**Human cell lysate proteins captured by a non-hydrolysable ubiquitin–ADP-ribose probe versus a control ubiquitin probe**

Deltex E3 ligases can attach ubiquitin to the 3'-hydroxyl of ADP-ribose, making a hybrid ubiquitin–ADP-ribose mark. The natural ester link is labile, so a stable synthetic mimic of ubiquitylated ADP-ribose was biotinylated and used as bait in streptavidin pull-downs from lysate of cultured human cells. Its captures were compared with those of a biotinylated control ubiquitin probe (Ub75) that carries no ADP-ribose. These lysates came from cells not treated with hydrogen peroxide, which is otherwise used to cause DNA damage and ADP-ribosylation.

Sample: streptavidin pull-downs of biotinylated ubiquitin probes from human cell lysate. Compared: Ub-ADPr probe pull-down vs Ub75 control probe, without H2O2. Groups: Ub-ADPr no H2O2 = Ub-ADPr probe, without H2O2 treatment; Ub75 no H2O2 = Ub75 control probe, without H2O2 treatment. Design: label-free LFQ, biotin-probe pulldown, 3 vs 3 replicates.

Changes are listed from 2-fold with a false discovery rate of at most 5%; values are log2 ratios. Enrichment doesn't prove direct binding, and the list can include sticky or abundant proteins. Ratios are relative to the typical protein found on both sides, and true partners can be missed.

Of 878 proteins compared, 58 were enriched.

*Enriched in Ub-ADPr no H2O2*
gene_name,accession,log2_fold_change
OGDH,Q02218,+8.4
RABEP1,Q15276,+8.0
MYO6,Q9UM54,+5.3
HUWE1,Q7Z6Z7,+4.6
OTUD4,Q01804,+4.4
CAPN15,O75808,+3.9
PDE12,Q6L8Q7,+2.7
TCERG1,O14776,+2.3
UBR5,O95071,+2.1
TBC1D15,Q8TC07,+1.5
USP7,Q93009,+1.4
DDX17,Q92841,+1.3
VPS36,Q86VN1,+1.3
HDLBP,Q00341,+1.3

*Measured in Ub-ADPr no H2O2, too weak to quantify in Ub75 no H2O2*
gene,accession,replicates_detected
DLST,P36957,3/3
RNF138,Q8WVD3,3/3
DTX2,Q86UW9,3/3
CALCOCO2,Q13137,3/3
UBASH3B,Q8TF42,3/3
TOM1,O60784,3/3
KGD4,P82909,3/3
UBE2K,P61086,3/3
VDAC1,P21796,3/3
ESD,P10768,3/3
PTGES3,Q15185,3/3
YOD1,Q5VVQ6,3/3
PSMD10,O75832,3/3
RABEP2,Q9H5N1,3/3
PSMD14,O00487,3/3
EIF3K,Q9UBQ5,3/3
PSMD8,P48556,3/3
TOM1L2,Q6ZVM7,3/3
FABP5,Q01469,3/3
DSTN,P60981,3/3
PDLIM1,O00151,3/3
KIFBP,Q96EK5,3/3
HIP1,O00291,3/3
PSMB4,P28070,3/3
RNF31,Q96EP0,3/3
DDX47,Q9H0S4,3/3
RPS4X/RPS4Y2/RPS4Y1,P62701,3/3
TAX1BP1,Q86VP1,3/3
SFXN1,Q9H9B4,3/3
RNF166,Q96A37,3/3
SEC23B,Q15437,3/3
PPP6R1,Q9UPN7,3/3
CSNK2A2,P19784,3/3
ESF1,Q9H501,3/3
RPAP1,Q9BWH6,3/3
ITGB1,P05556,3/3
RNF123,Q5XPI4,3/3
CYLD,Q9NQC7,3/3
H2BC13/H2BC9/H2BC15/…,Q99880,3/3
HERC1,Q15751,3/3
SPRTN,Q9H040,3/3
NBR1,Q14596,3/3
POM121C/POM121,A8CG34,3/3
CPSF1,Q10570,3/3

Many proteins preferring the ubiquitin–ADP-ribose probe belong to the ubiquitin system. They include E3 ligases (HUWE1, UBR5, RNF138, RNF31, RNF123 and the Deltex family member DTX2), deubiquitinases (OTUD4, USP7, YOD1), the E2 enzyme UBE2K and ubiquitin-binding adaptors such as TOM1, VPS36 and CALCOCO2. Components of the 2-oxoglutarate dehydrogenase complex (OGDH, DLST, KGD4) are also strongly enriched. Pull-downs capture whole complexes, so not every enriched protein need bind the probe directly.